== Akkermansia muciniphila Amuc_1063 (Ankyrin) ==

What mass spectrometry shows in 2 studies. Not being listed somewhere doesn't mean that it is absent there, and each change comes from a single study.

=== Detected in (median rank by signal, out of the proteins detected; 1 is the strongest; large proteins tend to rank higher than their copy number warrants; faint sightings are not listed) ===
cultured cells [#890 of 1500 (1 study)]
feces (Mus musculus with Bacteroides caecimuris with Akkermansia muciniphila) [#2200 of 3900 (1 study)]

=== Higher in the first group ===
added Akkermansia muciniphila vs Bacteroides caecimuris alone, in control mice, in feces of gnotobiotic mice colonized with Bacteroides caecimuris: quantified only in wild type, +Akkermansia (n=6)